Protein content of unstimulated mouse Hoxb8 progenitor-derived macrophages (rows 1–246 of 5416)

Hoxb8 progenitors are conditionally immortalized mouse myeloid precursors that can be expanded in culture and then differentiated. Here they were differentiated into macrophages with M-CSF on non-tissue-culture plastic and left unstimulated, as the baseline for experiments on how prior Toll-like receptor stimulation reshapes later innate immune responses. Whole-cell lysates were profiled by label-free DIA mass spectrometry.

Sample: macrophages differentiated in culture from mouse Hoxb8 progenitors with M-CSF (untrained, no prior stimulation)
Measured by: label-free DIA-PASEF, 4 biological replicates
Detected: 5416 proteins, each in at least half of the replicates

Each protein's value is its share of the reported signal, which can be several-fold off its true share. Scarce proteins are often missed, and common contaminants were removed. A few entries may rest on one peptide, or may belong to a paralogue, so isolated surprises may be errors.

1. Cathepsin D (Ctsd) [P18242]; 1%
2. Fatty acid-binding protein 5 (Fabp5) [Q05816]; 0.99%
3. Histone H4 (H4c1) [P62806]; 0.9%
4. Prosaposin (Psap) [Q61207]; 0.79%
5. Elongation factor 1-alpha 1 (Eef1a1) [P10126]; 0.79%
6. Vimentin (Vim) [P20152]; 0.74%
7. Cathepsin B (Ctsb) [P10605]; 0.69%
8. Alpha-enolase (Eno1) [P17182]; 0.68%
9. Galectin-3 (Lgals3) [P16110]; 0.65%
10. Plastin-2 (Lcp1) [Q61233]; 0.62%
11. Transmembrane glycoprotein NMB (Gpnmb) [Q99P91]; 0.61%
12. Thymosin beta-4 (Tmsb4x) [P20065]; 0.6%
13. Progranulin (Grn) [P28798]; 0.6%
14. Peptidyl-prolyl cis-trans isomerase A (Ppia) [P17742]; 0.57%
15. Peroxiredoxin-1 (Prdx1) [P35700]; 0.57%
16. Annexin A5 (Anxa5) [P48036]; 0.57%
17. Annexin A2 (Anxa2) [P07356]; 0.55%
18. Lysosome-associated membrane glycoprotein 2 (Lamp2) [P17047]; 0.54%
19. Annexin A1 (Anxa1) [P10107]; 0.54%
20. Lysozyme C-2 (Lyz2) [P08905]; 0.51%
21. Pyruvate kinase PKM (Pkm) [P52480]; 0.5%
22. Phosphoglycerate kinase 1 (Pgk1) [P09411]; 0.46%
23. Cathepsin S (Ctss) [O70370]; 0.46%
24. Lysosome-associated membrane glycoprotein 1 (Lamp1) [P11438]; 0.46%
25. Chloride intracellular channel protein 1 (Clic1) [Q9Z1Q5]; 0.45%
26. Galectin-1 (Lgals1) [P16045]; 0.45%
27. Triosephosphate isomerase (Tpi1) [P17751]; 0.43%
28. Thioredoxin (Txn) [P10639]; 0.42%
29. Histone H1.4 (H1-4) [P43274]; 0.42%
30. L-lactate dehydrogenase A chain (Ldha) [P06151]; 0.41%
31. Profilin-1 (Pfn1) [P62962]; 0.41%
32. Protein disulfide-isomerase A3 (Pdia3) [P27773]; 0.41%
33. Heat shock cognate 71 kDa protein (Hspa8) [P63017]; 0.39%
34. Calreticulin (Calr) [P14211]; 0.39%
35. Histone H1.5 (H1-5) [P43276]; 0.39%
36. Macrophage-capping protein (Capg) [P24452]; 0.38%
37. Cofilin-1 (Cfl1) [P18760]; 0.38%
38. Endoplasmic reticulum chaperone BiP (Hspa5) [P20029]; 0.37%
39. Myosin light polypeptide 6 (Myl6) [Q60605]; 0.34%
40. Cathepsin Z (Ctsz) [Q9WUU7]; 0.33%
41. Adenylyl cyclase-associated protein 1 (Cap1) [P40124]; 0.32%
42. Cystatin-B (Cstb) [Q62426]; 0.32%
43. Synaptic vesicle membrane protein VAT-1 homolog (Vat1) [Q62465]; 0.31%
44. Protein disulfide-isomerase (P4hb) [P09103]; 0.31%
45. Protein S100-A11 (S100a11) [P50543]; 0.31%
46. Phosphoglycerate mutase 1 (Pgam1) [Q9DBJ1]; 0.3%
47. Non-selective voltage-gated ion channel VDAC2 (Vdac2) [Q60930]; 0.3%
48. 14-3-3 protein zeta/delta (Ywhaz) [P63101]; 0.3%
49. NADPH--cytochrome P450 reductase (Por) [P37040]; 0.28%
50. Tubulin beta-5 chain (Tubb5) [P99024]; 0.28%
51. Protein S100-A4 (S100a4) [P07091]; 0.28%
52. Endoplasmic reticulum resident protein 29 (Erp29) [P57759]; 0.27%
53. ATP synthase F(1) complex catalytic subunit beta, mitochondrial (Atp5f1b) [P56480]; 0.27%
54. Malate dehydrogenase, mitochondrial (Mdh2) [P08249]; 0.27%
55. Endoplasmin (Hsp90b1) [P08113]; 0.27%
56. Fatty acid-binding protein, adipocyte (Fabp4) [P04117]; 0.27%
57. Prelamin-A/C (Lmna) [P48678]; 0.27%
58. Coactosin-like protein (Cotl1) [Q9CQI6]; 0.26%
59. Aldehyde dehydrogenase, mitochondrial (Aldh2) [P47738]; 0.26%
60. Actin-related protein 2/3 complex subunit 1B (Arpc1b) [Q9WV32]; 0.25%
61. NPC intracellular cholesterol transporter 2 (Npc2) [Q9Z0J0]; 0.25%
62. Heterogeneous nuclear ribonucleoprotein A3 (Hnrnpa3) [Q8BG05]; 0.25%
63. Heterogeneous nuclear ribonucleoprotein U (Hnrnpu) [Q8VEK3]; 0.25%
64. Ribonuclease inhibitor (Rnh1) [Q91VI7]; 0.24%
65. Non-selective voltage-gated ion channel VDAC1 (Vdac1) [Q60932]; 0.24%
66. Ahnak; 0.23%
67. Small ribosomal subunit protein uS12 (Rps23) [P62267]; 0.22%
68. Aldo-keto reductase family 1 member A1 (Akr1a1) [Q9JII6]; 0.22%
69. Small ribosomal subunit protein uS9 (Rps16) [P14131]; 0.22%
70. Cytosolic non-specific dipeptidase (Cndp2) [Q9D1A2]; 0.22%
71. Integrin beta-2 (Itgb2) [P11835]; 0.21%
72. 6-phosphogluconate dehydrogenase, decarboxylating (Pgd) [Q9DCD0]; 0.21%
73. Coronin-1C (Coro1c) [Q9WUM4]; 0.21%
74. V-type proton ATPase catalytic subunit A (Atp6v1a) [P50516]; 0.2%
75. Large ribosomal subunit protein uL15 (Rpl27a) [P14115]; 0.2%
76. Heterogeneous nuclear ribonucleoproteins A2/B1 (Hnrnpa2b1) [O88569]; 0.2%
77. Large ribosomal subunit protein eL31 (Rpl31) [P62900]; 0.2%
78. 14-3-3 protein epsilon (Ywhae) [P62259]; 0.2%
79. Cell division control protein 42 homolog (Cdc42) [P60766]; 0.2%
80. Large ribosomal subunit protein uL23 (Rpl23a) [P62751]; 0.19%
81. Moesin (Msn) [P26041]; 0.19%
82. Acyl-CoA-binding protein (Dbi) [P31786]; 0.19%
83. Rho GDP-dissociation inhibitor 2 (Arhgdib) [Q61599]; 0.19%
84. C-C motif chemokine 9 (Ccl9) [P51670]; 0.19%
85. Splicing factor, proline- and glutamine-rich (Sfpq) [Q8VIJ6]; 0.19%
86. Transgelin-2 (Tagln2) [Q9WVA4]; 0.18%
87. Tropomyosin alpha-1 chain (Tpm1) [P58771]; 0.18%
88. Annexin A4 (Anxa4) [P97429]; 0.18%
89. Disabled homolog 2 (Dab2) [P98078]; 0.18%
90. Actin-related protein 2 (Actr2) [P61161]; 0.18%
91. Leucine-rich repeat-containing protein 59 (Lrrc59) [Q922Q8]; 0.18%
92. Small ribosomal subunit protein eS1 (Rps3a) [P97351]; 0.18%
93. Large ribosomal subunit protein uL5 (Rpl11) [Q9CXW4]; 0.17%
94. Filamin-A (Flna) [Q8BTM8]; 0.17%
95. Ras GTPase-activating-like protein IQGAP1 (Iqgap1) [Q9JKF1]; 0.17%
96. Histone H1.0 (H1-0) [P10922]; 0.17%
97. Talin-1 (Tln1) [P26039]; 0.17%
98. Heterogeneous nuclear ribonucleoprotein A/B (Hnrnpab) [Q99020]; 0.17%
99. Fructose-bisphosphate aldolase A (Aldoa) [P05064]; 0.17%
100. Small ribosomal subunit protein eS25 (Rps25) [P62852]; 0.17%
101. Aminopeptidase N (Anpep) [P97449]; 0.17%
102. Small ribosomal subunit protein eS8 (Rps8) [P62242]; 0.17%
103. Alpha-2-macroglobulin receptor-associated protein (Lrpap1) [P55302]; 0.16%
104. Transketolase (Tkt) [P40142]; 0.16%
105. Aspartate aminotransferase, mitochondrial (Got2) [P05202]; 0.16%
106. Macrophage mannose receptor 1 (Mrc1) [Q61830]; 0.16%
107. Glutamate dehydrogenase 1, mitochondrial (Glud1) [P26443]; 0.16%
108. Myosin-9 (Myh9) [Q8VDD5]; 0.16%
109. Brain acid soluble protein 1 (Basp1) [Q91XV3]; 0.16%
110. Small ribosomal subunit protein uS10 (Rps20) [P60867]; 0.16%
111. Peroxiredoxin-5, mitochondrial (Prdx5) [P99029]; 0.15%
112. WD repeat-containing protein 1 (Wdr1) [O88342]; 0.15%
113. Elongation factor 2 (Eef2) [P58252]; 0.15%
114. Actin-related protein 2/3 complex subunit 5 (Arpc5) [Q9CPW4]; 0.15%
115. Rho GDP-dissociation inhibitor 1 (Arhgdia) [Q99PT1]; 0.15%
116. 60 kDa heat shock protein, mitochondrial (Hspd1) [P63038]; 0.15%
117. Stomatin (Stom) [P54116]; 0.15%
118. Actin-related protein 2/3 complex subunit 3 (Arpc3) [Q9JM76]; 0.15%
119. Large ribosomal subunit protein eL34 (Rpl34) [Q9D1R9]; 0.15%
120. Large ribosomal subunit protein eL8 (Rpl7a) [P12970]; 0.15%
121. Small ribosomal subunit protein eS6 (Rps6) [P62754]; 0.14%
122. CD63 antigen (Cd63) [P41731]; 0.14%
123. Heat shock protein HSP 90-beta (Hsp90ab1) [P11499]; 0.14%
124. Heterogeneous nuclear ribonucleoprotein F (Hnrnpf) [Q9Z2X1]; 0.14%
125. Large ribosomal subunit protein uL11 (Rpl12) [P35979]; 0.14%
126. Small ribosomal subunit protein eS26 (Rps26) [P62855]; 0.14%
127. Large ribosomal subunit protein eL6 (Rpl6) [P47911]; 0.14%
128. Gelsolin (Gsn) [P13020]; 0.14%
129. N-acetylglucosamine-6-sulfatase (Gns) [Q8BFR4]; 0.14%
130. Large ribosomal subunit protein eL32 (Rpl32) [P62911]; 0.14%
131. von Willebrand factor A domain-containing protein 5A (Vwa5a) [Q99KC8]; 0.14%
132. Platelet glycoprotein 4 (Cd36) [Q08857]; 0.14%
133. Large ribosomal subunit protein eL30 (Rpl30) [P62889]; 0.14%
134. Small ribosomal subunit protein RACK1 (Rack1) [P68040]; 0.14%
135. F-actin-capping protein subunit alpha-2 (Capza2) [P47754]; 0.14%
136. Large ribosomal subunit protein eL18 (Rpl18) [P35980]; 0.14%
137. Small ribosomal subunit protein eS19 (Rps19) [Q9CZX8]; 0.14%
138. Heterogeneous nuclear ribonucleoprotein M (Hnrnpm) [Q9D0E1]; 0.13%
139. Malate dehydrogenase, cytoplasmic (Mdh1) [P14152]; 0.13%
140. Ferritin heavy chain (Fth1) [P09528]; 0.13%
141. Large ribosomal subunit protein eL27 (Rpl27) [P61358]; 0.13%
142. Large ribosomal subunit protein uL4 (Rpl4) [Q9D8E6]; 0.13%
143. High mobility group protein B1 (Hmgb1) [P63158]; 0.13%
144. Transaldolase (Taldo1) [Q93092]; 0.13%
145. Ras-related protein Rab-1B (Rab1b) [Q9D1G1]; 0.13%
146. Large ribosomal subunit protein uL30 (Rpl7) [P14148]; 0.13%
147. 10 kDa heat shock protein, mitochondrial (Hspe1) [Q64433]; 0.13%
148. Actin-related protein 3 (Actr3) [Q99JY9]; 0.13%
149. Tubulin beta-4A chain (Tubb4a) [Q9D6F9]; 0.12%
150. Sorting nexin-2 (Snx2) [Q9CWK8]; 0.12%
151. Large ribosomal subunit protein uL3 (Rpl3) [P27659]; 0.12%
152. Rab GDP dissociation inhibitor beta (Gdi2) [Q61598]; 0.12%
153. Glucose-6-phosphate isomerase (Gpi) [P06745]; 0.12%
154. Large ribosomal subunit protein eL21 (Rpl21) [O09167]; 0.12%
155. Glutaredoxin-1 (Glrx) [Q9QUH0]; 0.12%
156. Heterogeneous nuclear ribonucleoproteins C1/C2 (Hnrnpc) [Q9Z204]; 0.12%
157. Heterogeneous nuclear ribonucleoprotein K (Hnrnpk) [P61979]; 0.12%
158. Stress-70 protein, mitochondrial (Hspa9) [P38647]; 0.12%
159. Large ribosomal subunit protein P2 (Rplp2) [P99027]; 0.12%
160. Small ribosomal subunit protein uS11 (Rps14) [P62264]; 0.12%
161. Small ribosomal subunit protein eS12 (Rps12) [P63323]; 0.11%
162. Osteoclast-stimulating factor 1 (Ostf1) [Q62422]; 0.11%
163. Large ribosomal subunit protein eL24 (Rpl24) [Q8BP67]; 0.11%
164. Large ribosomal subunit protein uL1 (Rpl10a) [P53026]; 0.11%
165. E3 ubiquitin-protein ligase listerin (Ltn1) [Q6A009]; 0.11%
166. Clathrin heavy chain 1 (Cltc) [Q68FD5]; 0.11%
167. Large ribosomal subunit protein uL29 (Rpl35) [Q6ZWV7]; 0.11%
168. Cytochrome c, somatic (Cycs) [P62897]; 0.11%
169. Annexin A3 (Anxa3) [O35639]; 0.11%
170. Adenosine 5'-monophosphoramidase HINT1 (Hint1) [P70349]; 0.11%
171. Actin-related protein 2/3 complex subunit 2 (Arpc2) [Q9CVB6]; 0.11%
172. Protein disulfide-isomerase A6 (Pdia6) [Q922R8]; 0.11%
173. Metallothionein-1 (Mt1) [P02802]; 0.11%
174. Sterol carrier protein 2 (Scp2) [P32020]; 0.11%
175. Dihydropyrimidinase-related protein 2 (Dpysl2) [O08553]; 0.11%
176. Ubiquitin-like FUBI-ribosomal protein eS30 fusion protein (Fau) [P62862]; 0.11%
177. Peptidyl-prolyl cis-trans isomerase B (Ppib) [P24369]; 0.11%
178. Translationally-controlled tumor protein (Tpt1) [P63028]; 0.11%
179. Ferritin light chain 1 (Ftl1) [P29391]; 0.11%
180. Protein disulfide-isomerase A4 (Pdia4) [P08003]; 0.11%
181. Large ribosomal subunit protein eL20 (Rpl18a) [P62717]; 0.11%
182. Beta-glucuronidase (Gusb) [P12265]; 0.1%
183. Y-box-binding protein 1 (Ybx1) [P62960]; 0.1%
184. Trifunctional enzyme subunit alpha, mitochondrial (Hadha) [Q8BMS1]; 0.1%
185. Creatine kinase B-type (Ckb) [Q04447]; 0.1%
186. Macrosialin (Cd68) [P31996]; 0.1%
187. 14-3-3 protein gamma (Ywhag) [P61982]; 0.1%
188. Protein CREG1 (Creg1) [O88668]; 0.1%
189. Ras-related protein Rab-7a (Rab7a) [P51150]; 0.1%
190. F-actin-capping protein subunit alpha-1 (Capza1) [P47753]; 0.1%
191. Hexokinase-3 (Hk3) [Q3TRM8]; 0.1%
192. Nucleolin (Ncl) [P09405]; 0.1%
193. Small ribosomal subunit protein eS4 (Rps4x) [P62702]; 0.1%
194. Histone H1.1 (H1-1) [P43275]; 0.1%
195. Calnexin (Canx) [P35564]; 0.1%
196. ADP/ATP translocase 2 (Slc25a5) [P51881]; 0.1%
197. Lysosomal protective protein (Ctsa) [P16675]; 0.1%
198. Large ribosomal subunit protein uL18 (Rpl5) [P47962]; 0.099%
199. Aldo-keto reductase family 1 member B1 (Akr1b1) [P45376]; 0.099%
200. Large ribosomal subunit protein eL13 (Rpl13) [P47963]; 0.097%
201. Clathrin light chain A (Clta) [O08585]; 0.097%
202. Transitional endoplasmic reticulum ATPase (Vcp) [Q01853]; 0.096%
203. Lymphocyte-specific protein 1 (Lsp1) [P19973]; 0.096%
204. Adapter Sh3bgrl (Sh3bgrl) [Q9JJU8]; 0.096%
205. Tumor protein D52 (Tpd52) [Q62393]; 0.096%
206. Cytochrome c oxidase subunit NDUFA4 (Ndufa4) [Q62425]; 0.095%
207. Small ribosomal subunit protein eS24 (Rps24) [P62849]; 0.095%
208. Heterogeneous nuclear ribonucleoprotein L (Hnrnpl) [Q8R081]; 0.095%
209. F-actin-capping protein subunit beta (Capzb) [P47757]; 0.094%
210. Menin (Men1) [O88559]; 0.094%
211. Parathymosin (Ptms) [Q9D0J8]; 0.094%
212. Isocitrate dehydrogenase [NADP] cytoplasmic (Idh1) [O88844]; 0.093%
213. Procathepsin L (Ctsl) [P06797]; 0.093%
214. Small ribosomal subunit protein uS5 (Rps2) [P25444]; 0.092%
215. Large ribosomal subunit protein uL10 (Rplp0) [P14869]; 0.092%
216. UMP-CMP kinase (Cmpk1) [Q9DBP5]; 0.091%
217. 14-3-3 protein beta/alpha (Ywhab) [Q9CQV8]; 0.091%
218. Myotrophin (Mtpn) [P62774]; 0.091%
219. Dolichyl-diphosphooligosaccharide--protein glycosyltransferase subunit 1 (Rpn1) [Q91YQ5]; 0.09%
220. Casein kinase II subunit alpha (Csnk2a1) [Q60737]; 0.09%
221. T-complex protein 1 subunit epsilon (Cct5) [P80316]; 0.09%
222. Nucleosome assembly protein 1-like 1 (Nap1l1) [P28656]; 0.09%
223. Small ribosomal subunit protein uS7 (Rps5) [P97461]; 0.089%
224. Sphingosine-1-phosphate lyase 1 (Sgpl1) [Q8R0X7]; 0.088%
225. Hsc70-interacting protein (St13) [Q99L47]; 0.088%
226. EF-hand domain-containing protein D2 (Efhd2) [Q9D8Y0]; 0.088%
227. Tmpo; 0.088%
228. Large ribosomal subunit protein eL28 (Rpl28) [P41105]; 0.088%
229. Destrin (Dstn) [Q9R0P5]; 0.087%
230. EH domain-containing protein 4 (Ehd4) [Q9EQP2]; 0.087%
231. Metallothionein-2 (Mt2) [P02798]; 0.087%
232. Isocitrate dehydrogenase [NADP], mitochondrial (Idh2) [P54071]; 0.086%
233. Proteasome subunit alpha type-6 (Psma6) [Q9QUM9]; 0.086%
234. Small ribosomal subunit protein eS7 (Rps7) [P62082]; 0.086%
235. Small ribosomal subunit protein uS2 (Rpsa) [P14206]; 0.084%
236. Electron transfer flavoprotein subunit alpha, mitochondrial (Etfa) [Q99LC5]; 0.084%
237. V-type proton ATPase subunit B, brain isoform (Atp6v1b2) [P62814]; 0.083%
238. Large ribosomal subunit protein uL24 (Rpl26) [P61255]; 0.083%
239. Biliverdin reductase A (Blvra) [Q9CY64]; 0.083%
240. Copper transport protein ATOX1 (Atox1) [O08997]; 0.083%
241. T-complex protein 1 subunit zeta (Cct6a) [P80317]; 0.082%
242. Aspartyl/asparaginyl beta-hydroxylase (Asph) [Q8BSY0]; 0.082%
243. Small nuclear ribonucleoprotein Sm D3 (Snrpd3) [P62320]; 0.082%
244. Heterogeneous nuclear ribonucleoprotein A1 (Hnrnpa1) [P49312]; 0.082%
245. 14-3-3 protein eta (Ywhah) [P68510]; 0.082%
246. Transforming protein RhoA (Rhoa) [Q9QUI0]; 0.082%

Lysosomal proteins dominate the top of the list: cathepsins D, B, S and Z, prosaposin, progranulin, LAMP1 and LAMP2, together with galectin-3, GPNMB and lysozyme, which fits a degradative macrophage phenotype. Glycolytic enzymes (enolase, pyruvate kinase, phosphoglycerate kinase, triosephosphate isomerase, lactate dehydrogenase A) and actin-regulating proteins such as plastin-2, cofilin and profilin are also prominent.